Title: NINJ2, Ninjurin-2, Homo sapiens

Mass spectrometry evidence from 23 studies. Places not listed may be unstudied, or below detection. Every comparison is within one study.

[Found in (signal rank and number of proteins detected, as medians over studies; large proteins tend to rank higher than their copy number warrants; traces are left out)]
• white matter — no. 810 of 2600 (3 studies, 620 to 3400)
• substantia nigra — no. 1200 of 5000 (2 studies, 720 to 1800)
• MOLT-4 cells — no. 1800 of 6100 (1 study)
• brainstem — no. 2000 of 4000 (1 study)
• HMy2.C1R cells — no. 3200 of 7700 (1 study)
• premotor cortex — no. 2300 of 3700 (1 study)
• brain — no. 2600 of 4500 (2 studies, 940 to 4200)
• hippocampus — no. 2700 of 4500 (2 studies, 2300 to 3000)
• frontal cortex — no. 3000 of 5500 (2 studies, 1700 to 4200)
• high-grade glioma — no. 2800 of 4600 (1 study)
• T-ALL cells — no. 3800 of 7500 (1 study)
• thoracic aorta — no. 3800 of 6800 (1 study)
• iPSC-derived macrophages — no. 4500 of 9100 (1 study)
• temporal cortex — no. 3500 of 5300 (1 study)
• articular chondrocytes — no. 4700 of 7200 (1 study)

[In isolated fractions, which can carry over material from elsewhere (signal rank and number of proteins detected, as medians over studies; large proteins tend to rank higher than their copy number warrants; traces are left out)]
• brain white matter, myelin — no. 470 of 4600 (1 study)

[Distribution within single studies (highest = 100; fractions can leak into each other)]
• MOLT-3 cells 100, MOLT-4 cells 93, RPMI-8402 cells 62, P12-ICHIKAWA cells 56, down to MOLT-14 cells 3

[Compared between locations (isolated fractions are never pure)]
• purified myelin vs white matter homogenate [Homo sapiens white matter]: 2.8-fold higher (n=2)
• white matter vs cortex in control brain [laser-microdissected formalin-fixed post-mortem human brain tissue]: 5.7-fold higher (n=3)